Live versus autoclaved Andropogon virginicus inoculum in well-watered maize roots [1-253 of 507]

Maize was grown at ambient soil moisture (80% field capacity) in soil inoculated with rhizosphere soil from the wild grass Andropogon virginicus. The inoculum was either live or autoclaved to kill its microbes. Whole-root proteomes were compared by label-free mass spectrometry. Autoclaving can also release nutrients and alter soil chemistry, beyond removing the microbes.

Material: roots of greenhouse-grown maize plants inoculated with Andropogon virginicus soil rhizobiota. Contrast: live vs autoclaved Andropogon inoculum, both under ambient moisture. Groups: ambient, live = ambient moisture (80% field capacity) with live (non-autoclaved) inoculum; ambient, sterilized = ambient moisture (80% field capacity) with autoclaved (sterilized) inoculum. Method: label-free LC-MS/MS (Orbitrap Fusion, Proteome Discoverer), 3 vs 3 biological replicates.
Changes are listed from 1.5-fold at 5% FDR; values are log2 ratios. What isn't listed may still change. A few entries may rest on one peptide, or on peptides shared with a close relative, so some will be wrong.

Of 5136 proteins tested, 281 were higher and 226 lower in “ambient, live” than in “ambient, sterilized”.

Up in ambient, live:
  ZEAMMB73_Zm00001d005974, Carboxypeptidase — +7.8
  OsI_14861_9, submitted name: Senescence-specific cysteine protease SAG39 — +6.2
  OsI_14861_0, submitted name: Senescence-specific cysteine protease SAG39 — +6.1
  ZEAMMB73_Zm00001d005913, Carboxypeptidase — +6.1
  LOC103654365, Dirigent protein — +5.7
  GSTU6_4, submitted name: Putative glutathione S-transferase GSTU6 — +5.3
  Zm00014a_026086, DUF538 family protein — +5.2
  ZEAMMB73_Zm00001d037409, submitted name: Aspartyl protease AED1 — +5.2
  At3g03980, submitted name: NADPH-dependent aldehyde reductase-like protein, chloroplastic — +4.7
  LOC103637608, Carboxypeptidase — +4.7
  RER3_0, submitted name: Protein RETICULATA-RELATED 3, chloroplastic — +4.6
  PER42_0, Peroxidase — +4.4
  PRMS_1, submitted name: Pathogenesis-related protein PRMS — +4.4
  A0A317YCZ5, H(+)/Pi cotransporter — +4.3
  LOC100272868, submitted name: Putative cinnamyl alcohol dehydrogenase 6 — +4.2
  A0A317YDM2, submitted name: Proline-rich protein DC2.15 — +3.9
  LOC103626044, submitted name: Glutathione S-transferase U28 — +3.9
  CHIA_2, submitted name: Acidic endochitinase — +3.8
  Zm00014a_000913, submitted name: Serine carboxypeptidase-like 18 — +3.7
  UGT83A1_3, submitted name: UDP-glycosyltransferase 83A1 — +3.7
  A0A3L6E1J1, Peroxidase — +3.6
  Zm00014a_041468, Phosphotransferase — +3.6
  B6TXT0, submitted name: Tropinone reductase 2 — +3.5
  AR4, submitted name: Aldose reductase — +3.4
  PURA, Adenylosuccinate synthetase, chloroplastic — +3.3
  B6TYC3, Phospholipase A1 — +3.3
  Q9ZTS7, Peroxidase — +3.1
  KSL4, Dolabradiene synthase KSL4, chloroplastic — +3.1
  FQR1_4, NAD(P)H dehydrogenase (quinone) — +3.1
  CYP71Z6_2, submitted name: Ent-isokaurene C2-hydroxylase — +3.0
  B6SYY0, submitted name: Beta-fructofuranosidase, insoluble isoenzyme 7 — +2.9
  C0P4N9, Glycosyltransferase — +2.9
  ZEAMMB73_Zm00001d043216, submitted name: Subtilisin-like serine endopeptidase family protein — +2.8
  ZEAMMB73_Zm00001d009022, submitted name: NmrA-like negative transcriptional regulator family protein — +2.8
  LOC100277374, DUF538 family protein — +2.8
  Zm00014a_030115, Beta-hexosaminidase — +2.8
  B6U3R7, Membrane-anchored ubiquitin-fold protein — +2.7
  MST1, submitted name: Monosaccharide transport protein 1 — +2.6
  LOC100272926, submitted name: Hydroxyproline-rich glycoprotein family protein — +2.6
  LOC103639045, submitted name: PLC-like phosphodiesterases superfamily protein — +2.5
  QRT3, submitted name: Polygalacturonase QRT3 — +2.5
  DIR11, Dirigent protein — +2.5
  B6SZY2, submitted name: Blight-associated protein p12 — +2.4
  GS1-5, Glutamine synthetase — +2.4
  LOC100286049, submitted name: Zinc finger C-x8-C-x5-C-x3-H type family protein — +2.4
  B6SGL6, submitted name: Early nodulin 93 — +2.3
  ZEAMMB73_Zm00001d014689, submitted name: L-arabinokinase — +2.2
  LOC100279227, submitted name: Putative AGC protein kinase family protein — +2.2
  LOC100381521, Protein disulfide-isomerase — +2.2
  PER70, Peroxidase 70 — +2.2
  ZEAMMB73_Zm00001d036608, submitted name: Glycosyl hydrolase family 31 protein — +2.2
  LOC100191576, Reticulon-like protein — +2.2
  LOC103626019, submitted name: Osmotin-like protein OSM34 — +2.2
  LOC103625869, submitted name: Cytochrome P450 CYP81A9 — +2.2
  LOC103649949, submitted name: Protein TRIGALACTOSYLDIACYLGLYCEROL 4 chloroplastic — +2.2
  LOC103630156, Carboxypeptidase — +2.2
  At3g28510, submitted name: AAA-ATPase — +2.2
  LOC100382506, H(+)-exporting diphosphatase — +2.2
  At3g08860_3, submitted name: Alanine--glyoxylate aminotransferase 2 3, mitochondrial — +2.2
  AHL10_7, AT-hook motif nuclear-localized protein — +2.2
  ZEAMMB73_Zm00001d026451, submitted name: Myosin heavy chain-related — +2.1
  ZEAMMB73_Zm00001d049683, L-gulonolactone oxidase — +2.1
  PHT1-8_0, H(+)/Pi cotransporter — +2.1
  ZEAMMB73_Zm00001d043519, submitted name: Peptidase M28 family protein — +2.1
  MUB3_2, Membrane-anchored ubiquitin-fold protein — +2.1
  GLT2_0, Glycosyltransferase — +2.1
  B6SQE5, submitted name: BRASSINOSTEROID INSENSITIVE 1-associated receptor kinase 1 — +2.1
  DES2_3, submitted name: Fatty acid desaturase DES2 — +2.1
  B6TQL4, Dirigent protein — +2.0
  LOC100283462, submitted name: Putative sarcosine oxidase — +2.0
  B6T125, submitted name: COX VIIa-like protein — +2.0
  At5g56590_5, Glucan endo-1,3-beta-D-glucosidase — +2.0
  B6TCM6, Nup54 domain-containing protein — +2.0
  B6TPQ1, Calcium-dependent phosphotriesterase superfamily protein — +2.0
  PER66, Peroxidase — +2.0
  SCPL51_2, Carboxypeptidase — +2.0
  ZEAMMB73_Zm00001d017704, submitted name: Target of Myb protein 1 — +2.0
  LOC100382038, submitted name: Small G protein family protein / RhoGAP family protein — +2.0
  A0A1X7YHM1, LRRNT_2 domain-containing protein — +2.0
  ZEAMMB73_Zm00001d014200, AvrRpt-cleavage domain-containing protein — +1.9
  LOC100273735, Glucose-6-phosphate 1-epimerase — +1.9
  A0A3L6DDW1, submitted name: Cortical cell-delineating protein — +1.9
  ZEAMMB73_Zm00001d006910, DUF4057 domain-containing protein — +1.9
  B6TL28, 60S ribosomal protein L29 — +1.9
  LOC100281181, submitted name: Flavonoid 3-monooxygenase — +1.9
  LOC100285560, submitted name: Cyclic phosphodiesterase — +1.9

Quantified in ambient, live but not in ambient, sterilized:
  LOC103632225, submitted name: Acidic endochitinase — 3/3 replicates
  ZEAMMB73_Zm00001d020750, Carboxypeptidase — 3/3 replicates
  SCPL34_4, Carboxypeptidase — 3/3 replicates
  Os04g0179200_1, submitted name: Momilactone A synthase — 3/3 replicates
  LOC103649486, submitted name: Cupredoxin superfamily protein — 3/3 replicates
  ZEAMMB73_Zm00001d019064, submitted name: Subtilisin-like protease SBT4.4 — 3/3 replicates
  LOC100282070, submitted name: BolA-like protein — 3/3 replicates
  ICIS, submitted name: Subtilisin inhibitor — 3/3 replicates
  GGH2_0, Folate gamma-glutamyl hydrolase — 3/3 replicates
  B6T7P5, Pre-mRNA cleavage factor Im 25 kDa subunit — 3/3 replicates
  LOC103649704, submitted name: Cytochrome P450 family 706 subfamily A polypeptide 5 — 3/3 replicates
  At1g56130_3, submitted name: Putative LRR receptor-like serine/threonine-protein kinase — 3/3 replicates
  CIN7_1, submitted name: Beta-fructofuranosidase, insoluble isoenzyme 7 — 3/3 replicates
  LOC100277277, submitted name: Mediator-associated protein 2 — 3/3 replicates
  B6TR37, submitted name: RNA-binding protein 8A — 3/3 replicates
  LDHA, L-lactate dehydrogenase — 3/3 replicates
  B6TED1, submitted name: Nudix hydrolase 23 — 3/3 replicates
  Os10g0113000_0, submitted name: Putative NAD(P)H-dependent oxidoreductase 1 — 3/3 replicates
  LOC103650978, submitted name: Acidic endochitinase — 3/3 replicates
  ZEAMMB73_Zm00001d027995, submitted name: Alcohol dehydrogenase-like 2 — 3/3 replicates
  LOC103650533, submitted name: Eukaryotic aspartyl protease family protein — 3/3 replicates
  DES2_0, submitted name: Fatty acid desaturase DES2 — 3/3 replicates
  B4FWQ0, Dihydrolipoamide acetyltransferase component of pyruvate dehydrogenase complex — 3/3 replicates

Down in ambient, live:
  B6SRM5, Uncharacterized protein — -7.1
  ZEAMMB73_Zm00001d025381, submitted name: Histone H3.2 — -5.6
  rab17, submitted name: Dehydrin DHN1 — -4.9
  B6SRV6, submitted name: Stachyose synthase — -4.9
  B6T339, submitted name: 17.5 kDa class II heat shock protein — -4.1
  ZEAMMB73_Zm00001d012391, Delta-1-pyrroline-5-carboxylate synthase — -4.0
  A0A3L6DI92, Histone H3 — -3.9
  PRR3, submitted name: Pathogenesis-related protein — -3.9
  A0A3L6G308, Histone H2A — -3.7
  LOC100272911, submitted name: Heat shock 70 kDa protein 5 — -3.5
  AR3, submitted name: Aldose reductase — -3.5
  LOC100383760, Uncharacterized protein — -3.5
  LOC542225, submitted name: Calcium dependent protein kinase13 — -3.4
  A0A3L6FPC1, submitted name: Class II heat shock protein — -3.4
  ZEAMMB73_Zm00001d026224, 60S ribosomal protein L12 — -3.4
  A0A317Y5H5, submitted name: Uncharacterized protein — -3.3
  LOC100383162, submitted name: RNA binding — -3.3
  B6UHH1, Uncharacterized protein — -3.3
  LOC100283358, submitted name: Phosphosulfolactate synthase-related protein — -3.2
  HSP23.6, submitted name: Heat shock protein, mitochondrial — -3.2
  ZEAMMB73_Zm00001d006836, submitted name: Alpha/beta-Hydrolases superfamily protein — -3.1
  LOC103634611, Phosphoglycerate mutase (2,3-diphosphoglycerate-independent) — -3.1
  C0PMF6, 4-hydroxyphenylpyruvate dioxygenase — -2.9
  Zm00014a_009948, Low-temperature-induced 65 kDa protein — -2.8
  ZEAMMB73_Zm00001d028093, Calcium-transporting ATPase — -2.8
  ZEAMMB73_Zm00001d021467, Protein SCAI — -2.8
  ZEAMMB73_Zm00001d052316, Ferritin — -2.7
  LOC100382364, submitted name: 1-aminocyclopropane-1-carboxylate oxidase2 — -2.7
  LOC100280576, submitted name: 16.9 kDa class I heat shock protein 1 — -2.7
  B6SNQ2, Glycosyltransferase — -2.6
  ZEAMMB73_Zm00001d021741, submitted name: Eukaryotic translation initiation factor 4G — -2.5
  MGL3, Late embryogenesis abundant protein, group 3 — -2.5
  B6U5F8, Uncharacterized protein — -2.4
  LOC541780, submitted name: Chaperone protein ClpB1 — -2.4
  LOC103627244, PMEI domain-containing protein — -2.4
  B6TEW0, submitted name: Lipid binding protein — -2.3
  LOC100196928, submitted name: Heat shock protein 90 kDa — -2.3
  A0A3L6FSJ6, submitted name: N-terminal acetyltransferase A complex catalytic subunit NAA10 — -2.3
  LOC100281706, submitted name: Heat shock 70 kDa protein 8 — -2.3
  B6TK66, submitted name: Embryonic protein DC-8 — -2.2
  CXE17_0, submitted name: Putative carboxylesterase 17 — -2.2
  SODCC.1, Superoxide dismutase [Cu-Zn] 2 — -2.2
  LOC103635449, submitted name: DnaJ protein ERDJ3B — -2.2
  A0A3L6E8V2, submitted name: Oxygen-evolving enhancer protein 1, chloroplastic — -2.1
  RIXI_1, submitted name: Xylanase inhibitor protein 1 — -2.1
  BC1, COBRA-like protein — -2.1
  ZEAMMB73_Zm00001d012068, submitted name: Putative cystatin — -2.1
  LOC100192561, submitted name: Pathogenesis-related thaumatin superfamily protein — -2.0
  PGIP_0, submitted name: Polygalacturonase inhibitor — -2.0
  LOC103647708, Aconitate hydratase — -2.0
  chiB, Chitinase — -1.9
  LOC100191982, ATP-dependent 6-phosphofructokinase — -1.9
  ZEAMMB73_Zm00001d039512, Phosphotransferase — -1.9
  hbdA, submitted name: 3-hydroxybutyryl-CoA dehydrogenase — -1.8
  ZEAMMB73_Zm00001d047548, submitted name: 17.0 kDa class II heat shock protein — -1.8
  B6SSF5, submitted name: EF-Hand containing protein — -1.8
  LOC100280478, submitted name: Xylanase inhibitor protein 1 — -1.8
  C0P422, Uncharacterized protein — -1.7
  Os04g0665700_0, submitted name: Zinc finger CCCH domain-containing protein 31 — -1.7
  Zm00014a_027506, submitted name: Putative methyltransferase PMT26 — -1.7
  B6SJ01, Uncharacterized protein — -1.7
  ZEAMMB73_Zm00001d045491, submitted name: SPX domain-containing membrane protein — -1.7
  Zm00014a_007252, DCD domain-containing protein — -1.7
  UGT85A24_1, Glycosyltransferase — -1.6
  LOC100281834, submitted name: Metal-dependent phosphohydrolase — -1.6
  ZEAMMB73_Zm00001d051272, submitted name: Ascorbate-specific transmembrane electron transporter 1 — -1.6
  ZEAMMB73_Zm00001d028998, submitted name: Hydroxyproline-rich glycoprotein family protein — -1.5
  Zm00014a_014670, Chlorophyll a-b binding protein, chloroplastic — -1.5
  CYP74A1_1, submitted name: Allene oxide synthase 1, chloroplastic — -1.5
  LOC100283658, submitted name: KH domain-containing protein SPIN1 — -1.4
  LOC100194303, submitted name: Putative nucleolin-like family protein — -1.4
  ZEAMMB73_Zm00001d037453, Reticulon-like protein — -1.4
  LOC100280839, submitted name: Polygalacturonase inhibitor — -1.4
  pgk2, submitted name: 2-phosphoglycerate kinase — -1.4
  B6TSH8, submitted name: Chemocyanin — -1.4
  PDIL1-5, submitted name: Protein disulfide isomerase — -1.4
  A0A3L6GAK3, Eukaryotic translation initiation factor 4C — -1.3
  Zm00014a_027366, Uncharacterized protein — -1.3
  A0A3L6G8W5, submitted name: Trafficking protein particle complex subunit 6B — -1.3
  LOC100282636, submitted name: HSP40/DnaJ peptide-binding protein — -1.3
  ZEAMMB73_Zm00001d005358, submitted name: Nuclear pore complex protein GP210 — -1.3
  HLP_1, submitted name: 50S ribosomal protein HLP, mitochondrial — -1.3
  LOC100282772, submitted name: 40S ribosomal protein S3 — -1.3
  ZEAMMB73_Zm00001d008517, submitted name: Actin-interacting protein 1-2 — -1.3
  LOC100277914, SLH domain-containing protein — -1.3

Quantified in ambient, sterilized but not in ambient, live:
  ZEAMMB73_Zm00001d003884, AP2/ERF domain-containing protein — 3/3 replicates
  B6TWQ9, submitted name: Acyl-desaturase — 3/3 replicates
  ALDR_0, submitted name: Aldose reductase — 3/3 replicates
  LOC100280949, submitted name: Peripheral-type benzodiazepine receptor — 3/3 replicates
  B8A0F6, UDP-N-acetylglucosamine diphosphorylase 2 — 3/3 replicates
  Zm00014a_041655, Uncharacterized protein — 3/3 replicates
  ZEAMMB73_Zm00001d017271, Adenosine kinase — 3/3 replicates
  Os08g0191100_4, Aconitate hydratase — 3/3 replicates
  ZEAMMB73_Zm00001d043912, submitted name: Adenine nucleotide alpha hydrolase-like superfamily protein — 3/3 replicates
  Zm00014a_035270, BSD domain-containing protein — 3/3 replicates
  PAP13_0, submitted name: Putative plastid-lipid-associated protein 13, chloroplastic — 3/3 replicates
  LOC100383105, submitted name: 17.6 kDa class II heat shock protein — 3/3 replicates
  LOC100277908, Uncharacterized protein — 3/3 replicates
  ERF1-3_0, submitted name: Eukaryotic peptide chain release factor subunit 1-3 — 3/3 replicates
  RBPMS2, submitted name: RNA-binding protein with multiple splicing 2 — 3/3 replicates
  ZEAMMB73_Zm00001d007951, submitted name: Casein kinase II subunit alpha — 3/3 replicates
  ZCN6, submitted name: ZCN6 — 3/3 replicates
  ZEAMMB73_Zm00001d025940, Uncharacterized protein — 3/3 replicates
  B6T8Z7, submitted name: Cytidine/deoxycytidylate deaminase family protein — 3/3 replicates
  LOC100193840, submitted name: Protein IRX15-LIKE — 3/3 replicates
  A0A317YA64, submitted name: 2-methyl-6-phytyl-1,4-hydroquinone methyltransferase 2, chloroplastic — 3/3 replicates
  LOC107648855, submitted name: Oxygen-evolving enhancer protein 2-1 chloroplastic — 3/3 replicates
  Os06g0107700_1, Ferredoxin--NADP(+) reductase — 3/3 replicates
  psbA, Photosystem II protein D1 — 3/3 replicates
  LOC100274741, DUF7733 domain-containing protein — 3/3 replicates
  ZEAMMB73_Zm00001d053684, Citrate synthase — 3/3 replicates
  C0P9H2, Leuk-A4-hydro_C domain-containing protein — 3/3 replicates
  srp31, submitted name: ASF/SF2-like pre-mRNA splicing factor SRP31 — 3/3 replicates
  LOC100286246, submitted name: Stress-inducible membrane pore protein — 3/3 replicates
  pds5b-b_0, submitted name: Sister chromatid cohesion protein PDS5 B-B — 3/3 replicates
  LOC100283837, submitted name: Nucleolin — 3/3 replicates
  rab28, submitted name: Rab28 protein — 3/3 replicates
  LOC100192851, submitted name: Protein decapping 5 — 3/3 replicates
  PMGI_2, Phosphoglycerate mutase (2,3-diphosphoglycerate-independent) — 3/3 replicates
  ZEAMMB73_Zm00001d038975, submitted name: Ribosomal protein L1p/L10e family — 3/3 replicates
  ZEAMMB73_Zm00001d021685, submitted name: Villin-4 — 3/3 replicates
  ZEAMMB73_Zm00001d042624, Pectinesterase — 3/3 replicates
  ZEAMMB73_Zm00001d034817, submitted name: Serine/threonine protein phosphatase 2A 59 kDa regulatory subunit B' eta isoform — 3/3 replicates
  ZEAMMB73_Zm00001d001903, submitted name: Carboxylesterase SOBER1 — 3/3 replicates
  B6TJP8, submitted name: Charged multivesicular body protein 2a — 3/3 replicates
  ZEAMMB73_Zm00001d052225, Uncharacterized protein — 3/3 replicates
  B4F888, Protein kinase domain-containing protein — 3/3 replicates
  GMPM1, submitted name: Seed maturation protein — 3/3 replicates
  LOC100193046, Transmembrane protein — 3/3 replicates
  ZEAMMB73_Zm00001d013384, submitted name: Plant/MUD21-2 protein — 3/3 replicates
  Q53AV6, submitted name: Putative zinc finger protein ZF2 — 3/3 replicates
  LOC100283104, submitted name: Cortical cell-delineating protein — 3/3 replicates
  Zm00014a_013906, Uncharacterized protein — 3/3 replicates
  TFCB_1, submitted name: Tubulin-folding cofactor B — 3/3 replicates
  C0PKD7, VPS28 C-terminal domain-containing protein — 3/3 replicates
  ZEAMMB73_Zm00001d052624, submitted name: Regulator of chromosome condensation (RCC1) family protein — 3/3 replicates
  LOC100193753, submitted name: Alpha/beta-Hydrolases superfamily protein — 3/3 replicates
  LOC103625728, MICOS complex subunit Mic10 — 3/3 replicates
  A0A317YFG6, submitted name: BAG family molecular chaperone regulator 1 — 3/3 replicates
  B6UH36, Uncharacterized protein — 3/3 replicates
  LOC100281806, submitted name: Heat shock cognate 70 kDa protein 2 — 3/3 replicates
  A0A3L6ERC9, submitted name: Biotin--protein ligase 1, chloroplastic — 3/3 replicates
  B6TN77, submitted name: Dehydrin COR410 — 3/3 replicates
  Zm00014a_036603, CCT domain-containing protein — 3/3 replicates

Live inoculum raised many defence-related proteins: peroxidases, acidic endochitinases, pathogenesis-related protein PRMS, glutathione S-transferases, and diterpene phytoalexin enzymes such as dolabradiene synthase KSL4 and a momilactone synthase-like reductase. Serine carboxypeptidases and the protease SAG39 rose particularly steeply. Stress proteins including dehydrin DHN1, delta-1-pyrroline-5-carboxylate synthase, stachyose synthase and small heat shock proteins were higher in roots grown with the sterilized inoculum.